DRAXIN – Draxin in Homo sapiens

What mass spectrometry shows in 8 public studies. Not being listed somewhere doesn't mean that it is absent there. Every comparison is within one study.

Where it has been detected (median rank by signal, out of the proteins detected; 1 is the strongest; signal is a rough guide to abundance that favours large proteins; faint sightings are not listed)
NT2-D1 cells | #630 of 4800 (1 study)
cerebrospinal fluid | #570 of 950 (2 studies, 560 to 570)
embryonic stem cells | #4900 of 7200 (1 study)

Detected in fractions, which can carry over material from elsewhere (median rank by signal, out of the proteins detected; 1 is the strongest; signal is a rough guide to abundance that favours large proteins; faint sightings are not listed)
Man-13 embryonic stem cells, culture medium | #280 of 2300 (1 study)

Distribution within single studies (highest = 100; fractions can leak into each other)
697 cells 100, RCH-ACV cells 76, CCRF-HSB-2 cells 72, KOPN-8 cells 42, down to MOLT-17 cells 5

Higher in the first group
myelomeningocele vs healthy fetuses — amniotic fluid supernatant from human fetal pregnancies — 4.4x (n=18)

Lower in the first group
day 10 of neuronal differentiation vs undifferentiated iPSCs — human KOLF2.1J iPSCs differentiated into neurons in culture — 2.2x (n=5)
day 14 of neuronal differentiation vs undifferentiated iPSCs — human KOLF2.1J iPSCs differentiated into neurons in culture — 3.4x (n=5)
day 21 of neuronal differentiation vs undifferentiated iPSCs — human KOLF2.1J iPSCs differentiated into neurons in culture — 2.5x (n=5)
day 28 of neuronal differentiation vs undifferentiated iPSCs — human KOLF2.1J iPSCs differentiated into neurons in culture — 6.1x (n=5)